Title: Equus caballus ANKH ANKH inorganic pyrophosphate transport regulator

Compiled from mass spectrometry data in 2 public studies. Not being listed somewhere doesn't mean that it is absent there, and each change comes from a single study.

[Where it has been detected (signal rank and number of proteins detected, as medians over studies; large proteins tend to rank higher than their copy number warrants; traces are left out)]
- articular cartilage	#1400 of 3000 (1 study)
- deep digital flexor tendon	#2500 of 3900 (1 study)
- superficial digital flexor tendon	#2900 of 4600 (1 study)

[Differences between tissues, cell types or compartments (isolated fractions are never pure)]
- Equus caballus | deep digital flexor tendon vs common digital extensor tendon | 2× higher (n=19)